Lipids of mouse bone marrow-derived macrophages (positive-ion mode)

Mouse bone marrow cells were differentiated into macrophages in culture, then pelleted, snap-frozen and extracted for untargeted reversed-phase lipidomics. Positive-ion electrospray mainly detects phosphatidylcholines, sphingomyelins and lysophospholipids, along with neutral lipids such as triacylglycerols and cholesteryl esters.

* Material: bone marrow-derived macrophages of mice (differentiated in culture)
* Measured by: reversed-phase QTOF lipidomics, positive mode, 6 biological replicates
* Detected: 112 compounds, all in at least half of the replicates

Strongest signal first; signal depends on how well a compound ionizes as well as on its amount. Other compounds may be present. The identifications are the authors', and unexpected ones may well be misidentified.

rank	molecule	seen in
1	SM 34:1;O2	6/6
2	PC 32:0	6/6
3	PC 34:1	6/6
4	PC 36:4	6/6
5	PC P-38:4 or PC O-38:5	6/6
6	PC P-36:3 or PC O-36:4	6/6
7	SM 42:2;O2	6/6
8	PC 34:0	6/6
9	PC 38:5	6/6
10	PC 30:0	6/6
11	PC O-32:0	6/6
12	SM 40:1;O2	6/6
13	PE P-36:4 or PE O-36:5	6/6
14	PC 36:1	6/6
15	PC P-38:3 or PC O-38:4	6/6
16	PC P-34:0 or PC O-34:1	6/6
17	PC 36:2	6/6
18	SM 42:1;O2	6/6
19	PE P-38:4 or PE O-38:5	6/6
20	PC 32:1	6/6
21	PE O-38:6	6/6
22	PC 34:2	6/6
23	SM 42:3;O2	6/6
24	PC 38:6	6/6
25	PC P-36:4 or PC O-36:5	6/6
26	SM 36:1;O2	6/6
27	PC 31:0	6/6
28	PC 40:5	6/6
29	PE O-38:5	6/6
30	PC P-40:4 or PC O-40:5	6/6
31	PC 40:4	6/6
32	Cer 42:2;O2	6/6
33	PC 40:7	6/6
34	PC 33:1	6/6
35	PC 35:1	6/6
36	PC 33:0	6/6
37	PC 40:6	6/6
38	SM 38:1;O2	6/6
39	PC 36:3	6/6
40	Cer 42:1;O2	6/6
41	PC O-34:0	6/6
42	PE O-40:6 or PE P-40:5	6/6
43	GlcCer 42:1;O2	6/6
44	SM 41:2;O2	6/6
45	GlcCer 40:1;O2	6/6
46	PC 38:3	6/6
47	CE 20:4	6/6
48	PC 40:8	6/6
49	SM 41:1;O2	6/6
50	SM 33:1;O2	6/6
51	PC 36:5	6/6
52	PC P-40:3 or PC O-40:4	6/6
53	TG 50:0	6/6
54	Cer 40:1;O2	6/6
55	PC P-36:1 or PC O-36:2	6/6
56	TG 52:1	6/6
57	TG 52:2	6/6
58	PC O-34:2	6/6
59	Cholesterol	6/6
60	TG 52:4	6/6
61	TG 50:1	6/6
62	PC 34:4	6/6
63	TG 58:2	6/6
64	PE 38:6	6/6
65	TG 52:3	6/6
66	TG 58:1	6/6
67	PC 38:2	6/6
68	GlcCer 42:2	6/6
69	SM 34:2;O2	6/6
70	TG 48:0	6/6
71	PC 38:4	6/6
72	SM 32:1;O2	6/6
73	TG 54:6	6/6
74	TG 54:3	6/6
75	PC 42:5	6/6
76	PC P-42:3 or PC O-42:4	6/6
77	LacCer 18:1;O2/16:0	6/6
78	PC 34:3	6/6
79	TG 60:2	6/6
80	LPC 18:0	6/6
81	TG 54:4	6/6
82	PC P-42:4 or PC O-42:5	6/6
83	PC P-42:5 or PC O-42:6	6/6
84	LPC 16:0	6/6
85	Cer 18:1;O2/23:0	5/6
86	SM 43:2;O2	6/6
87	PC 30:1	6/6
88	SM 39:1;O2	6/6
89	CE 18:1	6/6
90	TG 56:2	6/6
91	PC 42:7	6/6
92	PC 42:6	6/6
93	PC 28:0	6/6
94	TG 58:6	6/6
95	TG 54:2	6/6
96	TG 50:2	6/6
97	TG 56:5	5/6
98	TG 58:4	6/6
99	TG 52:0	6/6
100	TG 46:0	6/6
101	TG 48:1	6/6
102	CE 22:6	5/6
103	TG 58:8	5/6
104	TG 56:1	6/6
105	TG 56:6	6/6
106	TG 49:0	6/6
107	TG 51:1	6/6
108	TG 54:1	6/6
109	LPC 18:1	6/6
110	TG 14:0_14:0_14:0	4/6
111	TG 56:4	3/6
112	TG 48:2	3/6

Sphingomyelin 34:1 and the phosphatidylcholines PC 32:0, PC 34:1 and PC 36:4 are the most intense species, with ether-linked PC species also prominent. Saturated and monounsaturated PC species such as PC 34:0 and PC 30:0 rank fairly high, whereas linoleate-type species such as PC 34:2 rank lower; this pattern is typical of cells grown in serum-supplemented medium, which is poor in linoleic acid.